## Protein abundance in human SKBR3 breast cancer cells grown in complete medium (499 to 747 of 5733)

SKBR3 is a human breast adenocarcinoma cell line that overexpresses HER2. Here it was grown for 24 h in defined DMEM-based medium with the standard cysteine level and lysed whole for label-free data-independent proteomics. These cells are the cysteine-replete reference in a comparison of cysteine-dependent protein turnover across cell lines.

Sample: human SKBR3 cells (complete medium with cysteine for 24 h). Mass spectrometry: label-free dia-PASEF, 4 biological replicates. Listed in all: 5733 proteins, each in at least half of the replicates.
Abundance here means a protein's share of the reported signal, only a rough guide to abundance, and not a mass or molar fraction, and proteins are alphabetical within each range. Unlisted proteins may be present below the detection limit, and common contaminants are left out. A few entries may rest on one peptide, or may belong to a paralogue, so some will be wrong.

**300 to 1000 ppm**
ATP-binding cassette sub-family F member 1 (ABCF1); Actin, cytoplasmic 2 (ACTG1); Adenylate kinase isoenzyme 1 (AK1); Sodium/potassium-transporting ATPase subunit beta-1 (ATP1B1); T-complex protein 1 subunit delta (CCT4); Cap-specific mRNA (nucleoside-2'-O-)-methyltransferase 1 (CMTR1); Death-associated protein 1 (DAP); DAZ-associated protein 1 (DAZAP1); dCTP pyrophosphatase 1 (DCTPP1); Deoxyuridine 5'-triphosphate nucleotidohydrolase, mitochondrial (DUT); Eukaryotic initiation factor 4A-I (EIF4A1); Eukaryotic translation initiation factor 5B (EIF5B); Emerin (EMD); Endoplasmic reticulum resident protein 44 (ERP44); Glia maturation factor beta (GMFB); Golgin subfamily A member 2 (GOLGA2); Growth factor receptor-bound protein 7 (GRB7); Non-histone chromosomal protein HMG-14 (HMGN1); Heterogeneous nuclear ribonucleoprotein A0 (HNRNPA0); Heterogeneous nuclear ribonucleoprotein H3 (HNRNPH3); Huntingtin-interacting protein K (HYPK); Interleukin enhancer-binding factor 3 (ILF3); Immortalization up-regulated protein (IMUP); Jupiter microtubule associated homolog 1 (JPT1); KH domain-containing, RNA-binding, signal transduction-associated protein 1 (KHDRBS1); Galectin-3-binding protein (LGALS3BP).
Ensconsin (MAP7); c-Myc-binding protein (MYCBP); NADH dehydrogenase [ubiquinone] flavoprotein 2, mitochondrial (NDUFV2); Nuclear mitotic apparatus protein 1 (NUMA1); Proliferation-associated protein 2G4 (PA2G4); PEST proteolytic signal-containing nuclear protein (PCNP); Protein disulfide-isomerase A4 (PDIA4); Phosphoglycerate mutase 1 (PGAM1); DNA polymerase epsilon subunit 3 (POLE3); Serine/threonine-protein phosphatase 2A 65 kDa regulatory subunit A alpha isoform (PPP2R1A); Peroxiredoxin-4 (PRDX4); cAMP-dependent protein kinase type II-alpha regulatory subunit (PRKAR2A); 26S proteasome non-ATPase regulatory subunit 4 (PSMD4); Paraspeckle component 1 (PSPC1); Polypyrimidine tract-binding protein 1 (PTBP1); Putative peptidyl-tRNA hydrolase PTRHD1 (PTRHD1); Rab-like protein 6 (RABL6); Large ribosomal subunit protein uL2 (RPL8); Small ribosomal subunit protein uS17 (RPS11); Small ribosomal subunit protein uS13 (RPS18); Reticulon-4 (RTN4); Splicing regulator SDE2 (SDE2); Protein transport protein Sec31A (SEC31A); Shootin-1 (SHTN1); Solute carrier family 2, facilitated glucose transporter member 1 (SLC2A1); Amino acid transporter heavy chain SLC3A2 (SLC3A2).
NHP2-like protein 1 (SNU13); Superoxide dismutase [Mn], mitochondrial (SOD2); Spectrin alpha chain, non-erythrocytic 1 (SPTAN1); Sequestosome-1 (SQSTM1); Lupus La protein (SSB); Single-stranded DNA-binding protein, mitochondrial (SSBP1); Transaldolase (TALDO1); Transcription factor A, mitochondrial (TFAM); Mitochondrial import inner membrane translocase subunit Tim10 (TIMM10); Tight junction protein 2 (TJP2); Thymosin beta-4 (TMSB4X); 182 kDa tankyrase-1-binding protein (TNKS1BP1); Telomerase RNA component interacting RNase (TRIR); Multifunctional methyltransferase subunit TRM112-like protein (TRMT112); Ubiquitin-like modifier-activating enzyme 6 (UBA6); Actin nucleation-promoting factor WASL (WASL); BUB3-interacting and GLEBS motif-containing protein ZNF207 (ZNF207); Protein ZNRD2 (ZNRD2); Zyxin (ZYX).

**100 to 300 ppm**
Abl interactor 1 (ABI1); 3-ketoacyl-CoA thiolase, peroxisomal (ACAA1); Acetyl-CoA acetyltransferase, mitochondrial (ACAT1); Apoptotic chromatin condensation inducer in the nucleus (ACIN1); Double-stranded RNA-specific adenosine deaminase (ADAR); Adenosine kinase (ADK); Aldo-keto reductase family 1 member A1 (AKR1A1); Fructose-bisphosphate aldolase C (ALDOC); DNA repair nuclease/redox regulator APEX1 (APEX1); ADP-ribosylation factor GTPase-activating protein 2 (ARFGAP2); Arfaptin-1 (ARFIP1); ADP-ribosylation factor-like protein 6-interacting protein 4 (ARL6IP4); cAMP-regulated phosphoprotein 19 (ARPP19); Argininosuccinate synthase (ASS1); ATPase family AAA domain-containing protein 2 (ATAD2); Brain acid soluble protein 1 (BASP1); B-cell receptor-associated protein 31 (BCAP31); Bcl-2-associated transcription factor 1 (BCLAF1); Calcyclin-binding protein (CACYBP); Adenylyl cyclase-associated protein 1 (CAP1).
F-actin-capping protein subunit beta (CAPZB); Catalase (CAT); CD2-associated protein (CD2AP); Charged multivesicular body protein 4a (CHMP4A); Charged multivesicular body protein 5 (CHMP5); Cold-inducible RNA-binding protein (CIRBP); Cytoskeleton-associated protein 4 (CKAP4); Chloride intracellular channel protein 1 (CLIC1); CCHC-type zinc finger nucleic acid binding protein (CNBP); Cytochrome c oxidase assembly factor 6 homolog (COA6); Cytochrome c oxidase subunit 4 isoform 1, mitochondrial (COX4I1); Copine-3 (CPNE3); Cleavage and polyadenylation specificity factor subunit 6 (CPSF6); Cold shock domain-containing protein E1 (CSDE1); Cathepsin B (CTSB); Cathepsin Z (CTSZ); CXXC motif containing zinc binding protein (CZIB); Dynactin subunit 2 (DCTN2); Dolichyl-diphosphooligosaccharide--protein glycosyltransferase 48 kDa subunit (DDOST); Probable ATP-dependent RNA helicase DDX27 (DDX27).
DNA fragmentation factor subunit alpha (DFFA); DnaJ homolog subfamily C member 9 (DNAJC9); Deoxyribonuclease-2-alpha (DNASE2); 5-hydroxymethyl-dUMP N-hydrolase (DNPH1); Protein Dr1 (DR1); Desmoplakin (DSP); Cytoplasmic dynein 1 intermediate chain 2 (DYNC1I2); Probable rRNA-processing protein EBP2 (EBNA1BP2); Elongation factor 1-gamma (EEF1G); Eukaryotic translation initiation factor 5 (EIF5); Protein enabled homolog (ENAH); Alpha-endosulfine (ENSA); Band 4.1-like protein 1 (EPB41L1); Epithelial cell adhesion molecule (EPCAM); Persulfide dioxygenase ETHE1, mitochondrial (ETHE1); pre-rRNA 2'-O-ribose RNA methyltransferase FTSJ3 (FTSJ3); Glutamine amidotransferase-like class 1 domain-containing protein 3, mitochondrial (GATD3); Rab GDP dissociation inhibitor beta (GDI2); Guanine nucleotide-binding protein G(s) subunit alpha isoforms XLas (GNAS); Guanine nucleotide-binding protein-like 3 (GNL3).
Golgin subfamily A member 4 (GOLGA4); Gephyrin (GPHN); Glutathione S-transferase Mu 3 (GSTM3); Histone H1.0 (H1-0); Hyaluronan synthase 1 (HAS1); Vigilin (HDLBP); Heterogeneous nuclear ribonucleoprotein R (HNRNPR); Heat shock 70 kDa protein 4 (HSPA4); Heat shock protein 105 kDa (HSPH1); Isocitrate dehydrogenase [NADP], mitochondrial (IDH2); Interleukin-18 (IL18); MICOS complex subunit MIC60 (IMMT); Ras GTPase-activating-like protein IQGAP1 (IQGAP1); Alpha-ketoglutarate dehydrogenase component 4 (KGD4); Kinectin (KTN1); Vesicular integral-membrane protein VIP36 (LMAN2); Leucine-rich repeat flightless-interacting protein 1 (LRRFIP1); U6 snRNA-associated Sm-like protein LSm8 (LSM8); Putative RNA-binding protein Luc7-like 2 (LUC7L2); Protein LZIC (LZIC).
Mesencephalic astrocyte-derived neurotrophic factor (MANF); Myristoylated alanine-rich C-kinase substrate (MARCKS); 7SK snRNA methylphosphate capping enzyme (MEPCE); N(6)-adenosine-methyltransferase catalytic subunit METTL3 (METTL3); Mitotic interactor and substrate of PLK1 (MISP); Large ribosomal subunit protein mL50 (MRPL50); Large ribosomal subunit protein mL54 (MRPL54); Small ribosomal subunit protein mS26 (MRPS26); Nibrin (NBN); NADH dehydrogenase [ubiquinone] 1 alpha subcomplex subunit 2 (NDUFA2); NADH dehydrogenase [ubiquinone] iron-sulfur protein 6, mitochondrial (NDUFS6); Neudesin (NENF); Protein Niban 2 (NIBAN2); U3 small nucleolar RNA-associated protein NOL7 (NOL7); 28S rRNA (cytosine(4447)-C(5))-methyltransferase (NOP2); Nitric oxide synthase-interacting protein (NOSIP); Nucleobindin-2 (NUCB2); Deubiquitinase OTUD6B (OTUD6B); Polyadenylate-binding protein 2 (PABPN1); Serine/threonine-protein kinase PAK 2 (PAK2).
Poly [ADP-ribose] polymerase 1 (PARP1); Protein PBDC1 (PBDC1); Programmed cell death 6-interacting protein (PDCD6IP); Prefoldin subunit 5 (PFDN5); PHD finger-like domain-containing protein 5A (PHF5A); Plakophilin-3 (PKP3); Pinin (PNN); Peptidyl-prolyl cis-trans isomerase E (PPIE); Protein phosphatase 1 regulatory subunit 12A (PPP1R12A); Calcineurin subunit B type 1 (PPP3R1); Protein arginine N-methyltransferase 1 (PRMT1); PC4 and SFRS1-interacting protein (PSIP1); Proteasome subunit beta type-6 (PSMB6); 26S proteasome non-ATPase regulatory subunit 1 (PSMD1); Partner of Y14 and mago (PYM1); Ras-related protein Rab-14 (RAB14); Ras-related protein Rab-1A (RAB1A); Guanine nucleotide exchange factor MSS4 (RABIF); Ras-related C3 botulinum toxin substrate 1 (RAC1); E3 ubiquitin-protein ligase RBX1 (RBX1).
Reticulocalbin-2 (RCN2); Radixin (RDX); Transforming protein RhoA (RHOA); Ribulose-phosphate 3-epimerase (RPE); Large ribosomal subunit protein uL13 (RPL13A); Large ribosomal subunit protein eL18 (RPL18); Large ribosomal subunit protein eL27 (RPL27); Large ribosomal subunit protein uL3 (RPL3); Large ribosomal subunit protein uL29 (RPL35); Large ribosomal subunit protein uL10 (RPLP0); Small ribosomal subunit protein uS8 (RPS15A); Small ribosomal subunit protein uS5 (RPS2); Small ribosomal subunit protein eS26 (RPS26); Small ribosomal subunit protein uS7 (RPS5); Small ribosomal subunit protein uS4 (RPS9); RRP15-like protein (RRP15); Secernin-1 (SCRN1); Protein SDA1 homolog (SDAD1); Protein transport protein Sec16A (SEC16A); Methanethiol oxidase (SELENBP1).
Splicing factor 3A subunit 1 (SF3A1); 14-3-3 protein sigma (SFN); Small glutamine-rich tetratricopeptide repeat-containing protein alpha (SGTA); Endophilin-A2 (SH3GL1); ADP/ATP translocase 2 (SLC25A5); SRA stem-loop-interacting RNA-binding protein, mitochondrial (SLIRP); Gamma-synuclein (SNCG); U1 small nuclear ribonucleoprotein 70 kDa (SNRNP70); U1 small nuclear ribonucleoprotein A (SNRPA); U2 small nuclear ribonucleoprotein A' (SNRPA1); Small nuclear ribonucleoprotein Sm D2 (SNRPD2); Sorting nexin-5 (SNX5); Sorcin (SRI); Translocon-associated protein subunit alpha (SSR1); FACT complex subunit SSRP1 (SSRP1); Double-stranded RNA-binding protein Staufen homolog 1 (STAU1); Serine/threonine-protein kinase 3 (STK3); Succinate--CoA ligase [GDP-forming] subunit beta, mitochondrial (SUCLG2); Synapse-associated protein 1 (SYAP1); Synaptophysin-like protein 1 (SYPL1).
Tubulin-folding cofactor B (TBCB); Tubulin-specific chaperone C (TBCC); Transcription elongation factor A protein 1 (TCEA1); Transcription elongation regulator 1 (TCERG1); Mitochondrial import inner membrane translocase subunit Tim8 A (TIMM8A); Tropomodulin-3 (TMOD3); Nucleoprotein TPR (TPR); Tetratricopeptide repeat protein 1 (TTC1); Thioredoxin, mitochondrial (TXN2); Ubiquitin-conjugating enzyme E2 variant 1 (UBE2V1); UBX domain-containing protein 1 (UBXN1); Ubiquitin recognition factor in ER-associated degradation protein 1 (UFD1); Ubiquinol-cytochrome c reductase complex assembly factor 2 (UQCC2); General vesicular transport factor p115 (USO1); Ubiquitin carboxyl-terminal hydrolase 14 (USP14); Vesicle-associated membrane protein 8 (VAMP8); YTH domain-containing family protein 2 (YTHDF2); Zinc finger protein 106 (ZNF106).